# Transcription elongation factor B polypeptide 2 (TCEB2) in Homo sapiens [B8ZZU8]

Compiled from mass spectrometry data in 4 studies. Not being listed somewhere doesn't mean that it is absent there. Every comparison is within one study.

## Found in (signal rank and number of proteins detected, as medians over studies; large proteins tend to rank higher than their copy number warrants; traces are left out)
- JSQ-3 cells — rank 420 of 3300 (1 study)
- SQ20B cells — rank 420 of 3200 (1 study)
- bone marrow mesenchymal stem cells — rank 850 of 7100 (1 study)
- osteosarcoma cells — rank 1100 of 7100 (1 study)
- osteoblasts — rank 1100 of 7100 (1 study)
- giant cell tumor of bone cells — rank 1300 of 7000 (1 study)
- SCC61 cells — rank 1100 of 3300 (1 study)

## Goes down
- human Ff-I01 iPSCs differentiated into hepatocyte-like cells in 2D culture; day 4 of differentiation vs day 0 iPSCs: 1.4-fold (n=2)
- human Ff-I01 iPSCs differentiated into hepatocyte-like cells in 2D culture; day 7 of differentiation vs day 0 iPSCs: 2.1-fold (n=3)
- human Ff-I01 iPSCs differentiated into hepatocyte-like cells in 2D culture; day 9 of differentiation vs day 0 iPSCs: 1.6-fold (n=3)
- human Ff-I01 iPSCs differentiated into hepatocyte-like cells in 2D culture; day 11 of differentiation vs day 0 iPSCs: 1.6-fold (n=3); this study has 2 more such comparisons

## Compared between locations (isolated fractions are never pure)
- Homo sapiens CD4+ T cells; nucleus vs cytosol, resting cells: 2.3-fold lower (n=3)
- Homo sapiens CD4+ T cells; membrane/organelle fraction vs cytosol, resting cells: 1.9-fold lower (n=3)